# Proteins in body cavity washes of Schistocephalus solidus-infected three-spined sticklebacks, pooled with worm surface washes

Three-spined sticklebacks naturally infected with plerocercoids of the tapeworm Schistocephalus solidus were caught in the wild. The stickleback is an intermediate host, and the larval worm grows in its body cavity. After removal, the worms were briefly washed in buffer with protease inhibitors, and the fish body cavity was rinsed and pooled with that worm wash. The aim was to capture both host cavity proteins and worm excretory–secretory proteins, which were identified by label-free mass spectrometry.

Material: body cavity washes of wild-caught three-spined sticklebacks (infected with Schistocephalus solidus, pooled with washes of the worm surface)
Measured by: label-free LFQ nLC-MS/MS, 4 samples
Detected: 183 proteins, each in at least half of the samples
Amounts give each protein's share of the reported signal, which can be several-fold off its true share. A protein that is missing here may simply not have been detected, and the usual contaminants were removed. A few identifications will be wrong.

| gene or accession | name | organism | amount (%) |
| --- | --- | --- | --- |
| G3NRQ2 | Apolipoprotein A-Ib | Gasterosteus aculeatus | 24 |
| G3NGT0 | Apolipoprotein A-II | Gasterosteus aculeatus | 15 |
| G3NMK8 | SERPIN domain-containing protein | Gasterosteus aculeatus | 4.1 |
| G3PK20 | Serotransferrin | Gasterosteus aculeatus | 3.9 |
| G3NQA7 | Fetuin B | Gasterosteus aculeatus | 3.6 |
| G3PLU8 | Hemopexin | Gasterosteus aculeatus | 3.1 |
| G3NS16 | Cystatin kininogen-type domain-containing protein | Gasterosteus aculeatus | 3 |
| G3NN36 | Alpha-2-macroglobulin-like | Gasterosteus aculeatus | 3 |
| G3Q4X5 | Complement component c3a, duplicate 5 | Gasterosteus aculeatus | 2.2 |
| Q804E5 | Beta globin | Gasterosteus aculeatus | 2.1 |
| G3PCV6 | SERPIN domain-containing protein | Gasterosteus aculeatus | 1.6 |
| G3NQ97 | Fetuin B | Gasterosteus aculeatus | 1.5 |
| G3P5J3 | Angiotensin 1-10 | Gasterosteus aculeatus | 1.4 |
| A0A0X3PDD0 | Actin | Schistocephalus solidus | 1.2 |
| G3Q6T4 | Sex hormone-binding globulin | Gasterosteus aculeatus | 1.2 |
| G3PUE5 | Alpha-2-HS-glycoprotein 2 | Gasterosteus aculeatus | 1.1 |
| G3NGR6 | Apolipoprotein Eb | Gasterosteus aculeatus | 0.95 |
| G3PD63 | SERPIN domain-containing protein | Gasterosteus aculeatus | 0.94 |
| G3NR48 | Plasminogen | Gasterosteus aculeatus | 0.91 |
| G3NX96 | Apple domain-containing protein | Gasterosteus aculeatus | 0.88 |
| G3PBT7 | Si:ch1073-126c3.2 | Gasterosteus aculeatus | 0.81 |
| G3PNE8 | Hemoglobin, alpha embryonic 5 | Gasterosteus aculeatus | 0.7 |
| G3N9S1 | Inter-alpha-trypsin inhibitor heavy chain H3-like | Gasterosteus aculeatus | 0.68 |
| G3PGL7 | F5/8 type C domain-containing protein | Gasterosteus aculeatus | 0.6 |
| G3NR25 | Sushi domain-containing protein | Gasterosteus aculeatus | 0.59 |
| G3ND27 | Prostaglandin D2 synthase b, tandem duplicate 1 | Gasterosteus aculeatus | 0.58 |
| G3NU83 | Retinol binding protein 4, plasma | Gasterosteus aculeatus | 0.52 |
| G3NSL4 | Ceruloplasmin | Gasterosteus aculeatus | 0.49 |
| G3Q4W5 | Complement component c3a, duplicate 5 | Gasterosteus aculeatus | 0.48 |
| G3NGS3 | Apolipoprotein C-I | Gasterosteus aculeatus | 0.48 |
| G3P628 | Uncharacterized protein | Gasterosteus aculeatus | 0.44 |
| G3NCW8 | Apolipoprotein A-IV a | Gasterosteus aculeatus | 0.43 |
| G3NNM8 | Alpha-2-macroglobulin-like | Gasterosteus aculeatus | 0.41 |
| G3PRY9 | Prothrombin | Gasterosteus aculeatus | 0.41 |
| G3PQW8 | Fibronectin | Gasterosteus aculeatus | 0.4 |
| G3NDD6 | Carboxylic ester hydrolase | Gasterosteus aculeatus | 0.38 |
| G3PUF6 | Sushi domain-containing protein | Gasterosteus aculeatus | 0.36 |
| TR136290 | Uncharacterized protein | Schistocephalus solidus | 0.33 |
| G3Q4H0 | Complement component c3a, duplicate 5 | Gasterosteus aculeatus | 0.33 |
| G3PK17 | Antithrombin-III | Gasterosteus aculeatus | 0.32 |
| G3P621 | Uncharacterized protein | Gasterosteus aculeatus | 0.3 |
| G3Q1B8 | Complement component 6 | Gasterosteus aculeatus | 0.29 |
| G3NKU7 | Peptidase S1 domain-containing protein | Gasterosteus aculeatus | 0.29 |
| CALM | Calmodulin | Schistocephalus solidus | 0.25 |
| G3NRG4 | Ferritin | Gasterosteus aculeatus | 0.24 |
| G3NGI8 | Protein S100 | Gasterosteus aculeatus | 0.24 |
| G3PZJ8 | Alpha-1-microglobulin | Gasterosteus aculeatus | 0.22 |
| G3NPV0 | SUEL-type lectin domain-containing protein | Gasterosteus aculeatus | 0.22 |
| G3N594 | trypsin | Gasterosteus aculeatus | 0.22 |
| TR165718 | Uncharacterized protein | Schistocephalus solidus | 0.22 |
| G3PGZ5 | Ig-like domain-containing protein | Gasterosteus aculeatus | 0.21 |
| TR119473 | DUF5727 domain-containing protein | Schistocephalus solidus | 0.21 |
| TR101336 | Uncharacterized protein | Schistocephalus solidus | 0.21 |
| G3PTJ2 | Complement component C9 | Gasterosteus aculeatus | 0.2 |
| TR99354 | Uncharacterized protein | Schistocephalus solidus | 0.19 |
| G3PY88 | Annexin | Gasterosteus aculeatus | 0.19 |
| G3P9W0 | SERPIN domain-containing protein | Gasterosteus aculeatus | 0.18 |
| F7 | Coagulation factor VIIi | Gasterosteus aculeatus | 0.18 |
| G3NZ99 | Si:ch1073-416d2.3 | Gasterosteus aculeatus | 0.18 |
| G3PCE2 | Annexin | Gasterosteus aculeatus | 0.18 |
| SSLN_LOCUS17516 | Fibronectin type III domain-containing protein | Schistocephalus solidus | 0.16 |
| G3NLR9 | ADF-H domain-containing protein | Gasterosteus aculeatus | 0.16 |
| G3NRB0 | Gp_dh_N domain-containing protein | Gasterosteus aculeatus | 0.16 |
| G3N738 | Peptidyl-prolyl cis-trans isomerase | Gasterosteus aculeatus | 0.15 |
| G3PFN3 | Uncharacterized protein | Gasterosteus aculeatus | 0.15 |
| G3NGM9 | Apolipoprotein A-IV a | Gasterosteus aculeatus | 0.14 |
| G3Q0J6 | AHNAK nucleoprotein | Gasterosteus aculeatus | 0.14 |
| G3Q4A9 | Fibrinopeptide A | Gasterosteus aculeatus | 0.14 |
| G3PTV9 | Uncharacterized protein | Gasterosteus aculeatus | 0.13 |
| G3NH29 | 14_3_3 domain-containing protein | Gasterosteus aculeatus | 0.13 |
| G3PL98 | GLOBIN domain-containing protein | Gasterosteus aculeatus | 0.13 |
| G3Q9J7 | Inter-alpha-trypsin inhibitor heavy chain 2 | Gasterosteus aculeatus | 0.12 |
| G3PS46 | Ferritin | Gasterosteus aculeatus | 0.12 |
| G3NUZ2 | Complement component 7a | Gasterosteus aculeatus | 0.12 |
| G3QBM9 | Complement factor b, like | Gasterosteus aculeatus | 0.11 |
| G3P4W2 | LRRCT domain-containing protein | Gasterosteus aculeatus | 0.11 |
| A0A0X3PWT9 | Elongation factor 1-alpha | Schistocephalus solidus | 0.11 |
| G3N5Z9 | Ig-like domain-containing protein | Gasterosteus aculeatus | 0.11 |
| G3P723 | Apolipoprotein M | Gasterosteus aculeatus | 0.1 |
| G3P6I9 | Triosephosphate isomerase | Gasterosteus aculeatus | 0.1 |
| G3Q8G8 | Lumican | Gasterosteus aculeatus | 0.1 |
| G3NCE8 | Cadherin 31 | Gasterosteus aculeatus | 0.095 |
| SSLN_LOCUS12256 | FABP domain-containing protein | Schistocephalus solidus | 0.092 |
| G3PP62 | IF rod domain-containing protein | Gasterosteus aculeatus | 0.091 |
| TR140353 | Uncharacterized protein | Schistocephalus solidus | 0.087 |
| A0A0X3P4Y8 | 60S ribosomal protein L40 | Schistocephalus solidus | 0.082 |
| G3NIT1 | Ribosomal protein, large, P1 | Gasterosteus aculeatus | 0.081 |
| G3PHZ7 | Protein LEG1 homolog | Gasterosteus aculeatus | 0.08 |
| G3Q4A3 | Fibrinogen beta chain | Gasterosteus aculeatus | 0.077 |
| G3P2I6 | EF-hand domain-containing protein | Gasterosteus aculeatus | 0.076 |
| G3Q613 | Thioredoxin | Gasterosteus aculeatus | 0.074 |
| G3N8K7 | NTR domain-containing protein | Gasterosteus aculeatus | 0.074 |
| TR88097 | Fibronectin type III domain | Schistocephalus solidus | 0.074 |
| G3N8M1 | Anaphylatoxin-like domain-containing protein | Gasterosteus aculeatus | 0.074 |
| G3Q5U8 | Peroxiredoxin-1 | Gasterosteus aculeatus | 0.072 |
| G3NGS6 | Fatty acid binding protein 11a | Gasterosteus aculeatus | 0.071 |
| G3NEJ0 | Histone H2A | Gasterosteus aculeatus | 0.068 |
| G3PGN9 | F5/8 type C domain-containing protein | Gasterosteus aculeatus | 0.066 |
| TR157936 | Uncharacterized protein | Schistocephalus solidus | 0.065 |
| G3PLN1 | Histone domain-containing protein | Gasterosteus aculeatus | 0.06 |
| HSPA8 | Heat shock protein family A (Hsp70) member 8b | Schistocephalus solidus | 0.058 |
| TR91076 | Uncharacterized protein | Schistocephalus solidus | 0.056 |
| A0A0X3PFM5 | Tubulin beta chain | Schistocephalus solidus | 0.054 |
| TR156688 | Uncharacterized protein | Schistocephalus solidus | 0.054 |
| PTPRH | Receptor-type tyrosine-protein phosphatase H | Schistocephalus solidus | 0.053 |
| G3N821 | Profilin | Gasterosteus aculeatus | 0.052 |
| G3NI19 | IF rod domain-containing protein | Gasterosteus aculeatus | 0.05 |
| G3NQ86 | Cystatin fetuin-B-type domain-containing protein | Gasterosteus aculeatus | 0.048 |
| CO5A2 | LAM_G_DOMAIN domain-containing protein | Schistocephalus solidus | 0.046 |
| G3P5B7 | SMB domain-containing protein | Gasterosteus aculeatus | 0.045 |
| CKM | Creatine kinase | Gasterosteus aculeatus | 0.045 |
| G3NLI3 | Bulb-type lectin domain-containing protein | Gasterosteus aculeatus | 0.043 |
| G3PHA5 | Tr-type G domain-containing protein | Gasterosteus aculeatus | 0.042 |
| G3PCL6 | Tubulin alpha chain | Gasterosteus aculeatus | 0.042 |
| MYL12B | Myosin light chain 12B | Gasterosteus aculeatus | 0.041 |
| G3NPZ4 | Fatty acid binding protein 3, muscle and heart | Gasterosteus aculeatus | 0.041 |
| G3NSC0 | Peptidylprolyl isomerase | Gasterosteus aculeatus | 0.04 |
| G3PY72 | Annexin | Gasterosteus aculeatus | 0.039 |
| G3NX35 | 2-phospho-D-glycerate hydro-lyase | Gasterosteus aculeatus | 0.038 |
| G3NTE4 | Hyaluronan binding protein 2 | Gasterosteus aculeatus | 0.038 |
| G3Q1V3 | Serpin peptidase inhibitor, clade G (C1 inhibitor), member 1 | Gasterosteus aculeatus | 0.037 |
| G3NMY8 | Alpha-2-macroglobulin-like | Gasterosteus aculeatus | 0.035 |
| G3PPK5 | Carbonic anhydrase | Gasterosteus aculeatus | 0.034 |
| G3PY12 | Cofilin 1 | Gasterosteus aculeatus | 0.034 |
| G3NGJ4 | Protein S100 | Gasterosteus aculeatus | 0.033 |
| PNP | Inosine-guanosine phosphorylase | Gasterosteus aculeatus | 0.032 |
| A0A183T510 | Histone H4 | Schistocephalus solidus | 0.032 |
| G3NHJ8 | Adenosylhomocysteinase | Gasterosteus aculeatus | 0.032 |
| G3PXC5 | Fibrinogen gamma chain | Gasterosteus aculeatus | 0.03 |
| G3PJ29 | Rho GDP dissociation inhibitor (GDI) alpha | Gasterosteus aculeatus | 0.03 |
| G3PSR5 | Scinderin like b | Gasterosteus aculeatus | 0.03 |
| FABP1 | Fatty acid-binding protein homolog 1 | Schistocephalus solidus | 0.029 |
| G3NHE7 | 14_3_3 domain-containing protein | Gasterosteus aculeatus | 0.028 |
| G3NMA2 | Inositol-1-monophosphatase | Gasterosteus aculeatus | 0.028 |
| G3P2D0 | Glutaredoxin (thioltransferase) | Gasterosteus aculeatus | 0.028 |
| G3Q9S7 | Creatine kinase | Gasterosteus aculeatus | 0.027 |
| G3Q8J4 | Complement component c3b, tandem duplicate 2 | Gasterosteus aculeatus | 0.027 |
| G3NYX9 | Plastin-2 | Gasterosteus aculeatus | 0.026 |
| G3NY35 | Fructose-bisphosphate aldolase | Gasterosteus aculeatus | 0.025 |
| G3N9Z7 | HD domain-containing protein | Gasterosteus aculeatus | 0.025 |
| PARK7 | Protein DJ-1 | Schistocephalus solidus | 0.023 |
| G3QBF0 | Superoxide dismutase | Gasterosteus aculeatus | 0.022 |
| G3PR69 | NAC-A/B domain-containing protein | Gasterosteus aculeatus | 0.021 |
| TR105151 | Uncharacterized protein | Schistocephalus solidus | 0.02 |
| G3NZ55 | Eukaryotic translation initiation factor 4Bb | Gasterosteus aculeatus | 0.02 |
| G3NIK0 | Aldedh domain-containing protein | Gasterosteus aculeatus | 0.02 |
| G3PPF2 | Glutathione transferase | Gasterosteus aculeatus | 0.019 |
| SEVE | Severin | Schistocephalus solidus | 0.019 |
| G3PVC6 | Complement component 8 subunit beta | Gasterosteus aculeatus | 0.019 |
| G3NXB8 | Glutathione S-transferase rho | Gasterosteus aculeatus | 0.018 |
| G3P7L3 | Glyceraldehyde-3-phosphate dehydrogenase | Gasterosteus aculeatus | 0.017 |
| G3NJV2 | Serpin peptidase inhibitor, clade D (heparin cofactor), member 1 | Gasterosteus aculeatus | 0.017 |
| A0A183T1Z7 | Actin | Schistocephalus solidus | 0.017 |
| G3PPM4 | NTR domain-containing protein | Gasterosteus aculeatus | 0.016 |
| TR98080 | Uncharacterized protein | Schistocephalus solidus | 0.016 |
| G3NSQ4 | Tubulin beta chain | Gasterosteus aculeatus | 0.016 |
| G3NH26 | Malate dehydrogenase | Gasterosteus aculeatus | 0.015 |
| G3NJ74 | Carnosine dipeptidase 2 | Gasterosteus aculeatus | 0.015 |
| G3QA91 | Peroxiredoxin-5 | Gasterosteus aculeatus | 0.014 |
| G3PJV6 | Heat shock protein 90, alpha (cytosolic), class A member 1, tandem duplicate 2 | Gasterosteus aculeatus | 0.014 |
| TR160715 | Uncharacterized protein | Schistocephalus solidus | 0.014 |
| G3N816 | 2-phospho-D-glycerate hydro-lyase | Gasterosteus aculeatus | 0.013 |
| G3PVY9 | 40S ribosomal protein S8 | Gasterosteus aculeatus | 0.013 |
| G3QB07 | Vitronectin b | Gasterosteus aculeatus | 0.013 |
| G3P2Q4 | Nucleolin | Gasterosteus aculeatus | 0.012 |
| G3PES6 | Parvalbumin 1 | Gasterosteus aculeatus | 0.012 |
| G3P6S6 | Heat shock protein 90, beta (grp94), member 1 | Gasterosteus aculeatus | 0.012 |
| G3NRK0 | 40S_SA_C domain-containing protein | Gasterosteus aculeatus | 0.011 |
| PPIA | Peptidyl-prolyl cis-trans isomerase | Schistocephalus solidus | 0.011 |
| RPS3 | DNA-(apurinic or apyrimidinic site) lyase | Gasterosteus aculeatus | 0.01 |
| G3PDN8 | 4-hydroxyphenylpyruvate dioxygenase | Gasterosteus aculeatus | 0.0099 |
| ANXA7 | Annexin A7 | Schistocephalus solidus | 0.0091 |
| ACTN4 | Actinin alpha 4 | Gasterosteus aculeatus | 0.0085 |
| MAOX | Malic enzyme | Schistocephalus solidus | 0.0085 |
| G3P546 | Apolipoprotein Bb, tandem duplicate 2 | Gasterosteus aculeatus | 0.0079 |
| TPM4 | Tropomyosin 4a | Gasterosteus aculeatus | 0.0076 |
| G3NTN9 | Myosin, light chain 1, alkali | Gasterosteus aculeatus | 0.0075 |
| G3PKA4 | FABP domain-containing protein | Gasterosteus aculeatus | 0.0069 |
| G3NEJ1 | H15 domain-containing protein | Gasterosteus aculeatus | 0.0066 |
| SPB13 | Serpin B13 | Schistocephalus solidus | 0.0065 |
| G3P6R2 | Transketolase b | Gasterosteus aculeatus | 0.0064 |
| G3NPB1 | PKS_ER domain-containing protein | Gasterosteus aculeatus | 0.0059 |
| G3NRU1 | Hcy-binding domain-containing protein | Gasterosteus aculeatus | 0.0056 |

Host plasma proteins dominate, led by apolipoproteins A-I and A-II, serpins, transferrin, fetuin B, hemopexin, alpha-2-macroglobulin and complement components. A worm-derived actin ranks among the more abundant entries, as expected from the pooled parasite surface wash.